## G protein subunit alpha 13 (GNA13), Canis lupus [F1PZW8]

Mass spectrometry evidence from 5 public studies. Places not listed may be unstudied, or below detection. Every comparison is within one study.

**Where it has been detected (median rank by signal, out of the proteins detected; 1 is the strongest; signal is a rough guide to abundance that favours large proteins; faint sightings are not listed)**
endothelial colony-forming cells [no. 960 of 7200 (1 study)]
mammary tumor [no. 1200 of 2000 (1 study)]

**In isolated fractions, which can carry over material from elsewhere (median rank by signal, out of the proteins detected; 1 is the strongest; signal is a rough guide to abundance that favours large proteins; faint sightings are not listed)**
MDCK cells, extracellular vesicles [no. 140 of 570 (1 study)]
dog uterine stromal cells, extracellular vesicles [no. 450 of 2200 (1 study)]
distal colon, mucus [no. 780 of 3600 (1 study)]
proximal colon, mucus [no. 780 of 3200 (1 study)]
ileum, mucus [no. 890 of 3100 (1 study)]